== 5578382 Uncharacterized protein in Aedes aegypti [Q16IH8] ==

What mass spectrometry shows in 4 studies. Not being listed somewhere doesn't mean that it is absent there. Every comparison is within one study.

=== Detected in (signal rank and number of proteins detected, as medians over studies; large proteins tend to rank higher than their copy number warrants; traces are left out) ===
- Aag-2 cells [no. 67 of 1400 (1 study)]
- Aag-2 cells (Aedes aegypti with Chikungunya virus) [no. 190 of 1300 (1 study)]
- midgut [no. 300 of 2900 (1 study)]
- larva [no. 170 of 860 (1 study)]
- testis (Aedes aegypti with Wolbachia pipientis) [no. 640 of 2400 (1 study)]